**VIT_12s0059g00230 AB hydrolase-1 domain-containing protein in Vitis vinifera**

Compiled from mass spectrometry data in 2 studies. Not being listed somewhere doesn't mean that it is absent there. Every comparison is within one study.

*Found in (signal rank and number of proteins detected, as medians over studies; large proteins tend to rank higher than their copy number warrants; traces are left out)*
- leaf petiole | #1000 of 3900 (1 study)
- leaf petiole (Vitis vinifera with Grapevine red blotch virus) | #1200 of 4000 (1 study)
- young leaf (Vitis vinifera with Grapevine red blotch virus) | #930 of 2400 (1 study)
- young leaf | #960 of 2400 (1 study)
- berry mesocarp | #840 of 1400 (1 study)
- leaf (Vitis vinifera with Grapevine red blotch virus) | #1500 of 3000 (1 study)
- leaf | #1600 of 2900 (1 study)